**Arabidopsis thaliana Mediator of RNA polymerase II transcription subunit 12 (MED12)**

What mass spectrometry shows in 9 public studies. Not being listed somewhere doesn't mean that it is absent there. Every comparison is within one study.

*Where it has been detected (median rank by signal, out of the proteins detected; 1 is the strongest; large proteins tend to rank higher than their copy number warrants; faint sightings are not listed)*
• root: #2600 of 5700 (4 studies, 1400 to 5100)
• whole plant: #6100 of 10000 (1 study)

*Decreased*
• nitrogen starvation vs control with nitrogen — Arabidopsis thaliana Col-0 plants — 2.3-fold (n=4)

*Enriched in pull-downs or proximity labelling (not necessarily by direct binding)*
• NRPD1-3xFLAG pull-down vs nrpd1-3 mutant without tag — anti-FLAG pull-downs from flowers of Arabidopsis thaliana — 9-fold (n=3)
• RGA-TurboID pull-down vs GFP-TurboID control — streptavidin pull-downs from Arabidopsis thaliana seedlings expressing RGA-TurboID vs streptavidin pull-downs from Arabidopsis thaliana seedlings expressing GFP-TurboID — 2.4-fold (n=3)
• CHR4 pull-down vs YFP alone — GFP-trap pull-downs from nuclei of Arabidopsis thaliana shoot tissue — 19-fold (n=3)